## Filamin-A (cher) in Drosophila melanogaster

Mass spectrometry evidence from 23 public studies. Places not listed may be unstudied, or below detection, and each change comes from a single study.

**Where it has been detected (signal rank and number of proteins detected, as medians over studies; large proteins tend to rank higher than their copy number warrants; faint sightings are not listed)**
• trachea: no. 6 of 700 (1 study)
• S2R+ cells: no. 22 of 4200 (1 study)
• flight muscle: no. 93 of 2200 (1 study)
• female reproductive tract: no. 86 of 1700 (1 study)
• prepupa: no. 220 of 6900 (1 study)
• larva: no. 230 of 5100 (2 studies, 190 to 270)
• midgut: no. 160 of 1400 (3 studies, 140 to 490)
• S2 cells: no. 210 of 1400 (1 study)
• S2 cells (Drosophila melanogaster with Cricket paralysis virus): no. 210 of 1400 (1 study)
• male accessory gland: no. 240 of 1500 (1 study)
• whole body: no. 530 of 3100 (3 studies, 180 to 590)
• testis: no. 840 of 5700 (1 study)
• head: no. 830 of 5300 (3 studies, 220 to 1200)
• preblastoderm embryo extract: no. 640 of 2500 (1 study)

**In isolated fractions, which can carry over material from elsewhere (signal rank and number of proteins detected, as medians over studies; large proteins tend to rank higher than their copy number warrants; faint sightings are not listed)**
• ovarian somatic cells, chromatin: no. 23 of 690 (1 study)
• L2-4 cells, chromatin: no. 200 of 3400 (1 study)
• L2-4 cells, soluble nuclear extract: no. 250 of 3800 (1 study)
• L2-4 cells, cytoplasm: no. 270 of 3300 (1 study)
• L2-4 cells, membranes: no. 310 of 3900 (1 study)
• L2-4 cells, final pellet: no. 560 of 3300 (1 study)
• S2 cells, lipid droplets: no. 670 of 4100 (1 study)
• brain, mitochondria: no. 550 of 2000 (1 study)

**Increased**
• POLγ exonuclease-deficient mtDNA mutator vs tamas wild-type control [fat body of third instar Drosophila melanogaster larvae]: 2.5× (n=4)
• P. entomophila infection (6 h) vs uninfected [dissected guts of adult male Drosophila melanogaster]: 1.8× (n=5)
• P. entomophila infection (16 h) vs uninfected [dissected guts of adult male Drosophila melanogaster]: 2.2× (n=5)
• P. entomophila infection (16 h) vs uninfected [dissected guts of adult female Drosophila melanogaster]: 2.7× (n=5)
• salm knockdown vs wild type [indirect flight muscles of adult Drosophila melanogaster]: 6× (n=2)

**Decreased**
• Virilizer knockdown vs lacZ control knockdown [Drosophila S2R+ cells]: 1.7× (n=4)

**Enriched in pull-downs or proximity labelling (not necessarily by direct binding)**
• MIM-Emerald pull-down vs yw control pull-down [anti-GFP pull-downs from salivary glands of third instar Drosophila melanogaster larvae]: 4.7× (n=4)